**Homo sapiens TRIM15 (E3 ubiquitin-protein ligase TRIM15)**

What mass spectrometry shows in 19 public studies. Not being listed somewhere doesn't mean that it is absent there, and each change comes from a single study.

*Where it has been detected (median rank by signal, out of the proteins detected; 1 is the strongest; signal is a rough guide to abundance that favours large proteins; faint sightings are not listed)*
hCMEC/D3 cells — #1200 of 3200 (1 study)
KM12SM cells — #2300 of 6700 (1 study)
SW480 cells — #3500 of 6900 (1 study)
SW620 cells — #3500 of 6800 (1 study)
KM12C cells — #3700 of 6800 (1 study)
colorectal cancer organoids — #3700 of 6200 (1 study)
VL-17A cells — #3700 of 6100 (1 study)
HepG2 cells — #4700 of 8200 (7 studies, 3400 to 5500)
LS1034 cells — #4800 of 7900 (1 study)
jejunal enterocytes — #4300 of 6200 (1 study)
intestinal organoid monolayers (Homo sapiens with microbial community) — #4400 of 6300 (1 study)

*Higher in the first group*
human Caco-2 cells | TNFa-mix vs untreated | 25x (n=6)
human Calu-3 lung adenocarcinoma cells | alpha variant SARS-CoV-2 (7 days) vs not infected | 1.3x (n=3)
colorectal cancer patient-derived organoid cells expanded in culture | interferon gamma (600 ng/ml, 48 h) vs DMSO vehicle control | 4x (n=3)
human NCI-H1944 lung adenocarcinoma cells | IFN-γ (24 h) vs no IFN-γ, both with PTP4A1 siRNA | 1.3x (n=3)
human SNU-C5 colorectal cancer cells | IFNγ priming vs no priming, both infected with EPEC-0 for 2 h | 2.9x (n=2)

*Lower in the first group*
human C3A hepatocellular carcinoma cells | 3D culture vs 2D culture | 3.6x (n=3)
human HepG2 hepatoma cells | diclofenac vs DMSO vehicle | 1.5x (n=3)
primary human hepatocytes in culture | interleukin-6 plus diclofenac vs interleukin-6 alone (6 h) | quantified only in IL-6 (n=3)

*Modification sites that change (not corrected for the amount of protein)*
S6 phosphorylation (Q9C019): human cardiac myocytes (HCM) in culture | 10% serum (10 min) vs untreated | 1.6x higher (n=4)